**FAHFA 18:0_2:0**

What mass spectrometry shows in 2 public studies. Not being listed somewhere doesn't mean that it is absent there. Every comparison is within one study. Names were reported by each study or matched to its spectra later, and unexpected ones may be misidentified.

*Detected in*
cerebellum (Mus musculus) | 2 studies
cerebral cortex (Mus musculus) | 2 studies
hippocampus (Mus musculus) | 2 studies
medulla (Mus musculus) | 2 studies
olfactory bulb (Mus musculus) | 2 studies
basal ganglia (Mus musculus) | 1 study
hypothalamus (Mus musculus) | 1 study
midbrain (Mus musculus) | 1 study
thalamus (Mus musculus) | 1 study